VIM – Vimentin, Equus caballus

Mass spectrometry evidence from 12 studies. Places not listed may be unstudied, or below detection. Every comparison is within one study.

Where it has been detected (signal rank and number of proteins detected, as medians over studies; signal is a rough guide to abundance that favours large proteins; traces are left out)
  dental pulp  #2 of 880 (1 study)
  myofibroblasts  #5 of 3200 (1 study)
  superficial digital flexor tendon  #18 of 4600 (1 study)
  common digital extensor tendon  #17 of 3800 (1 study)
  deep digital flexor tendon  #19 of 3900 (1 study)
  articular cartilage  #19 of 3000 (1 study)
  synovial fluid  #45 of 420 (2 studies, 17 to 73)
  right ventricle  #210 of 4600 (1 study)
  left atrium  #210 of 3100 (3 studies, 140 to 430)
  right atrium  #260 of 3900 (2 studies, 120 to 390)
  endometrium  #250 of 2000 (1 study)
  blood serum  #58 of 110 (1 study)
  left ventricle  #730 of 3600 (2 studies, 470 to 1000)

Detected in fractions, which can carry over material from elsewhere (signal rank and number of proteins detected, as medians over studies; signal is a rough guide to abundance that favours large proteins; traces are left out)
  superficial digital flexor tendon, interfascicular matrix  #2 of 370 (1 study)
  superficial digital flexor tendon, fascicles  #7 of 230 (1 study)
  co-culture, culture medium  #35 of 600 (1 study)
  synovial fluid, depleted of abundant proteins  #26 of 280 (1 study)
  myofibroblasts, culture medium  #57 of 610 (1 study)